**MVB12B (Multivesicular body subunit 12B) in Homo sapiens**

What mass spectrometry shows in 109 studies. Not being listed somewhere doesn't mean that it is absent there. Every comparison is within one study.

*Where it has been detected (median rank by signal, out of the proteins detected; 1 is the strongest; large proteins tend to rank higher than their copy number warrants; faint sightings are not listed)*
- CA1 region of hippocampus; #1300 of 5300 (1 study)
- hippocampus; #1300 of 5300 (1 study)
- iPSC-derived neurons; #2100 of 6600 (3 studies, 1500 to 2200)
- iPSC-derived cortical neurons; #2200 of 5500 (2 studies, 1100 to 3200)
- motor cortex; #1700 of 3000 (1 study)
- white matter; #2700 of 6900 (1 study)
- frontal cortex; #2500 of 5100 (2 studies, 2100 to 3000)
- double-positive cells; #2800 of 5800 (1 study)
- neurons; #3000 of 5800 (1 study)
- brain; #2800 of 5100 (3 studies, 2000 to 3000)
- RKO cells; #3400 of 7100 (2 studies, 3300 to 3400)
- cortical organoids; #2800 of 4900 (3 studies, 2400 to 3400)
- induced neurons; #3800 of 7600 (3 studies, 3800 to 3900)
- cerebral organoids; #3800 of 7500 (3 studies, 3500 to 4000)
- cerebral cortex; #3300 of 5600 (3 studies, 2300 to 3600)
- medulloblastoma tumor; #4000 of 8300 (1 study)
- medulloblastoma; #3900 of 7700 (2 studies, 3800 to 4000)
- telencephalic organoids; #3400 of 5900 (1 study)
- neural progenitor cells; #3700 of 6700 (2 studies, 3600 to 3800)
- iPSC-derived astrocytes (Homo sapiens with JC polyomavirus); #3900 of 7600 (1 study)
- iPSC-derived midbrain dopaminergic neurons; #3800 of 6800 (2 studies, 3100 to 4400)
- HepG2 cells; #4200 of 8200 (3 studies, 4200 to 5100)
- hippocampal graft (Homo sapiens with Mus musculus); #4100 of 7600 (1 study)
- SH-SY5Y cells; #4200 of 7500 (5 studies, 2700 to 6200)
- iPSC-derived neural cells; #4500 of 8300 (1 study)
- lentoid bodies; #4700 of 8700 (1 study)
- brain organoids (Homo sapiens with Oropouche virus); #3600 of 5200 (1 study)
- iPSC-derived midbrain progenitor cells; #4100 of 6700 (1 study)
- VL-17A cells; #3900 of 6100 (1 study)
- Jurkat cells; #4400 of 7300 (4 studies, 3400 to 5400)
- HEK293 cells; #4700 of 8200 (1 study)
- AML cells; #4200 of 6600 (1 study)
- THP-1 cells; #4200 of 6500 (2 studies, 3700 to 4600)
- cardiac organoids; #4200 of 6600 (1 study)
- prefrontal cortex; #4900 of 8500 (1 study)
- COR-L24 cells; #4900 of 8500 (1 study)
- differentiated neural progenitor cells; #4100 of 5900 (1 study)
- neural stem cells; #5000 of 8400 (2 studies, 4600 to 5300)
- A549 cells; #4800 of 7700 (2 studies, 4400 to 5200)
- colorectal cancer organoids; #4500 of 6400 (1 study)
- GSC456 glioblastoma stem cells; #4700 of 7000 (1 study)
- induced pluripotent stem cells; #5000 of 7500 (2 studies, 4900 to 5000)
- QBI-293 cells; #4800 of 7000 (1 study)
- Huh7 cells; #5900 of 9800 (3 studies, 4800 to 6300)
- HUVEC; #5800 of 8500 (1 study)
- LS180 cells; #6700 of 11000 (1 study)
- D283 Med cells; #6400 of 9600 (1 study)

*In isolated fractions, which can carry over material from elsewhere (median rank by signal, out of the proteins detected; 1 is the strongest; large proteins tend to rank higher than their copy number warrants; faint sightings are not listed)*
- A3.01 cells, extracellular vesicles; #86 of 770 (1 study)
- LAPC-4 cells, extracellular vesicles; #370 of 5600 (1 study)
- HEK293T cells, extracellular vesicles; #330 of 2100 (3 studies, 300 to 360)
- MCF10A cells, extracellular vesicles; #240 of 1000 (1 study)
- LNCaP cells, extracellular vesicles; #490 of 3800 (1 study)
- HIPEC cells, extracellular vesicles; #450 of 2200 (1 study)
- iPSC-derived astrocytes, extracellular vesicles; #620 of 3600 (1 study)
- OMM2.5 cells, extracellular vesicles; #420 of 1600 (1 study)
- HIPEC cells, extracellular vesicles (Homo sapiens with Human betaherpesvirus 5); #560 of 2300 (1 study)
- brain white matter, myelin; #880 of 4600 (1 study)
- amniotic fluid, extracellular vesicles; #780 of 3400 (1 study)
- iPSC-derived astrocytes, extracellular vesicles (Homo sapiens with JC polyomavirus); #840 of 3600 (1 study)
- Jurkat cells, extracellular vesicles; #950 of 4100 (2 studies, 760 to 1100)

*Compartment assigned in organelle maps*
- cytosol (UniProt gives endosome and late endosome membrane); NCI-H1568 cells
- plasma membrane (UniProt gives endosome and late endosome membrane); A549 cells

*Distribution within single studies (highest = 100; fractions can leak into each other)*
- MCF7 cells 100, HCC1187 cells 91, SK-BR-3 cells 75, LCC2 cells 71, down to BT-549 cells 38
- HCC1419 cells 100, CAL-51 cells 99, HCC1143 cells 80, MCF7 cells 73, down to HCC38 cells 44
- RKO cells 100, induced pluripotent stem cells 49, HT-29 cells 11
- TALL-104 cells 100, CCRF-HSB-2 cells 93, COG-LL-332h cells 69, PF-382 cells 58, down to SEM cells 11
- fractions of DiFi cells: extracellular vesicles 100, heavy extracellular vesicles 14
- fractions of MDA-MB-231 cells: small extracellular vesicles 100, blebbisomes 10, motile vesicles 8

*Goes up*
- cortical organoids (IDMA medium) vs undifferentiated iPSCs [10-week cortical organoids differentiated from human induced pluripotent stem cells vs human induced pluripotent stem cells (UCLiOO017-A-1 line)]: quantified only in IDMA organoid (n=3)
- cortical organoids (BrainPhys medium) vs undifferentiated iPSCs [10-week cortical organoids differentiated from human induced pluripotent stem cells vs human induced pluripotent stem cells (UCLiOO017-A-1 line)]: quantified only in BrainPhys organoid (n=3)
- 14 days of differentiation (PBS) vs undifferentiated [human neural stem cells differentiated in culture for 14 days vs human neural stem cells in culture]: 2.6× (n=3)
- embryoid bodies vs iPSCs [embryoid bodies differentiated from human hi12 iPSCs vs human hi12 induced pluripotent stem cells]: 2.5× (n=3)
- embryoid body differentiation vs undifferentiated stem cells [embryoid bodies differentiated from human H9 embryonic stem cells vs human H9 embryonic stem cells]: 2.1× (n=3)
- embryoid body differentiation vs undifferentiated stem cells [embryoid bodies differentiated from human HS980 embryonic stem cells vs human HS980 embryonic stem cells]: 2× (n=3)
- DMAG-17 (3 days) vs untreated [proliferative early-passage human IMR90 lung fibroblasts]: 1.6× (n=3)
- induced hepatocytes vs iPSCs, both control [induced hepatocytes differentiated from human iPSCs in culture vs human induced pluripotent stem cells]: 3.5× (n=5)
- Ngn2-induced neurons (18 days) vs hiPSCs [human hiPSC-derived Ngn2-induced neurons vs human hiPSCs]: 17× (n=2)
- day 4 vs day 0 of neuronal differentiation [H9 human embryonic stem cells differentiating into induced neurons by NGN2 induction]: 2.6× (n=2)
- day 6 vs day 0 of neuronal differentiation [H9 human embryonic stem cells differentiating into induced neurons by NGN2 induction]: 3.6× (n=2)
- day 8 vs day 0 of neuronal differentiation [H9 human embryonic stem cells differentiating into induced neurons by NGN2 induction]: 5.2× (n=2)
- day 10 vs day 0 of neuronal differentiation [H9 human embryonic stem cells differentiating into induced neurons by NGN2 induction]: 6.3× (n=2)
- day 12 vs day 0 of neuronal differentiation [H9 human embryonic stem cells differentiating into induced neurons by NGN2 induction]: 7× (n=2)
- day 7 of neuronal induction vs undifferentiated iPSCs [human iPSC-derived cells carrying doxycycline-inducible NGN2, cultured feeder-free]: 7× (n=3)
- day 14 of neuronal induction vs undifferentiated iPSCs [human iPSC-derived cells carrying doxycycline-inducible NGN2, cultured feeder-free]: 6.7× (n=3)
- day 7 of neuronal differentiation vs undifferentiated iPSCs [human KOLF2.1J iPSCs differentiated into neurons in culture]: 13× (n=5)
- day 10 of neuronal differentiation vs undifferentiated iPSCs [human KOLF2.1J iPSCs differentiated into neurons in culture]: 23× (n=5)
- day 14 of neuronal differentiation vs undifferentiated iPSCs [human KOLF2.1J iPSCs differentiated into neurons in culture]: 22× (n=5)
- day 21 of neuronal differentiation vs undifferentiated iPSCs [human KOLF2.1J iPSCs differentiated into neurons in culture]: 29× (n=5)
- day 28 of neuronal differentiation vs undifferentiated iPSCs [human KOLF2.1J iPSCs differentiated into neurons in culture]: 19× (n=5)
- day 5 vs day 3 of doxycycline-induced NGN3 differentiation [human NGN3-inducible iPSC-derived neurons (NGN3m line) differentiated in culture]: quantified only in Day 5 (n=3)
- day 7 of differentiation vs day 0 iPSCs [human Ff-I01 iPSCs differentiated into hepatocyte-like cells in 2D culture]: 1.7× (n=3)
- day 9 of differentiation vs day 0 iPSCs [human Ff-I01 iPSCs differentiated into hepatocyte-like cells in 2D culture]: 2.1× (n=3)
- day 11 of differentiation vs day 0 iPSCs [human Ff-I01 iPSCs differentiated into hepatocyte-like cells in 2D culture]: 1.8× (n=3)
- day 13 of differentiation vs day 0 iPSCs [human Ff-I01 iPSCs differentiated into hepatocyte-like cells in 2D culture]: 1.9× (n=3)
- day 21 of differentiation vs day 0 iPSCs [human Ff-I01 iPSCs differentiated into hepatocyte-like cells in 2D culture]: 2.6× (n=3)
- compound T (48 h) vs DMSO [human LNCaP cells]: 4.9× (n=3)
- tamoxifen-resistant (TAMR) cells with 4-hydroxytamoxifen vs parental cells in normal medium [human MCF7 breast cancer cells]: quantified only in TAMR (n=3)
- DOT1L inhibitor plus EZH2 inhibitor vs DMSO [human OCI-Ly18 diffuse large B cell lymphoma cells]: 2.6× (n=4)
- DOT1L inhibitor plus EZH2 inhibitor vs DMSO [human OCI-Ly8 diffuse large B cell lymphoma cells]: 2.7× (n=4)
- day 3 vs day 0 of neuronal induction, 2D culture [human ReNcell neural stem cells differentiated into neurons]: 1.7× (n=2)
- day 8 vs day 0 of neuronal induction, 2D culture [human ReNcell neural stem cells differentiated into neurons]: 2.3× (n=2)
- day 18 vs day 0 of neuronal induction, 2D culture [human ReNcell neural stem cells differentiated into neurons]: 2× (n=2)
- day 3 vs day 0 of neuronal induction, 3D culture [human ReNcell neural stem cells differentiated into neurons]: 1.8× (n=2); this study has 2 more such comparisons
- rosiglitazone vs DMSO (4 days) [in vitro differentiated human SGBS adipocytes]: 1.6× (n=4)

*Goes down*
- JC polyomavirus infection (day 14) vs mock infection [small extracellular vesicles from the supernatant of human iPSC-derived astrocytes]: 1.6× (n=4)
- JC polyomavirus infection (day 21) vs mock infection [small extracellular vesicles from the supernatant of human iPSC-derived astrocytes]: 1.9× (n=4)
- JC polyomavirus infection (day 28) vs mock infection [small extracellular vesicles from the supernatant of human iPSC-derived astrocytes]: 2.2× (n=4)
- TNFα and IL-1β stimulation (14 days) vs unstimulated [small extracellular vesicles from the supernatant of human iPSC-derived astrocytes]: 3.4× (n=5)
- 1000 nM PTN vs untreated [human iPSC-derived microglia-like cells]: 1.8× (n=4)
- lung tumor vs normal tumor-adjacent tissue [lung tissue of non-small cell lung cancer patients]: 1.8× (n=25)
- stimulation (anti-CD3/CD28, IL-12, IL-18, 18 h) vs IL-2 only [IL-2 expanded human MAIT cells isolated from blood and cultured]: 2× (n=4)
- 5 uM brequinar (24 h) vs DMSO [human PaTu-8988T pancreatic cancer cells]: 1.4× (n=3)

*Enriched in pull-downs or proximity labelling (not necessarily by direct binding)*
- late endosome/lysosome APEX2 (LAMTOR1) vs cytosolic APEX2 (NES) [streptavidin pull-downs of APEX2-biotinylated proteins from human HEK293T cells]: 2.4× (n=3)

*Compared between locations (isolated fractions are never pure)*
- P2 subpopulation vs unfractionated bulk sEVs [Homo sapiens cardiac progenitor cells extracellular vesicles]: 7.2× higher (n=4)
- P1 vs P2 subpopulation [small extracellular vesicles from human cardiac progenitor cell cultures, SEC-separated]: 9.4× lower (n=4)
- nucleus vs cytosol, resting cells [Homo sapiens CD4+ T cells]: 2.8× lower (n=3)
- membrane/organelle fraction vs cytosol, resting cells [Homo sapiens CD4+ T cells]: 1.9× lower (n=3)
- isolated cerebral vessels vs bulk cortical tissue [cortical brain tissue of healthy adult humans]: 3.1× lower (n=4)
- exomeres vs extracellular vesicle pellet, 2D culture [conditioned medium of human DiFi colorectal cancer cells]: quantified only in EV pellet 2D (n=3)
- supermeres vs extracellular vesicle pellet, 2D culture [conditioned medium of human DiFi colorectal cancer cells]: quantified only in EV pellet 2D (n=3)
- heavy EVs vs small EVs [conditioned medium of human DiFi colorectal cancer cells grown in a 3D hollow-fiber bioreactor]: 3.1× lower (n=4)
- non-vesicular fraction vs small EVs [conditioned medium of human DiFi colorectal cancer cells grown in a 3D hollow-fiber bioreactor]: quantified only in Small EVs (n=4)
- 100,000 g pellet vs 10,000 g pellet [extracellular vesicles from conditioned medium of human Jurkat cells]: 3.5× higher (n=3)
- MoVes vs small EVs [extracellular vesicles from human MDA-MB-231 breast cancer cells]: 11× lower (n=3)
- hSYN1::dTomato+ neurons vs SOX2::EGFP+ progenitors at day 60 [Homo sapiens]: 1.4× higher (n=3)
- RKO cells vs iPSCs [Homo sapiens]: 2× higher (n=3)

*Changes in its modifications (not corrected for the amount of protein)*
- S224 phosphorylation (Q9H7P6): 30 min anti-IgM stimulation vs unstimulated, both with DMSO solvent [human BL-2 Burkitt lymphoma cells]: 1.5× higher (n=2)
- S224 phosphorylation (Q9H7P6): 10% serum (10 min) vs untreated [human cardiac myocytes (HCM) in culture]: 1.7× higher (n=4)
- S224 phosphorylation (Q9H7P6): 10% serum (10 min) vs untreated [human ML-1 cells]: 3.8× higher (n=4)
- S224 phosphorylation (Q9H7P6): okadaic acid vs untreated [human retinal pigment epithelial cells]: 1.5× higher (n=3)
- S224 phosphorylation (Q9H7P6): DYRK1A(WT)-SFB overexpression vs parental [human RPE-1 retinal pigment epithelial cells]: 1.4× lower (n=4)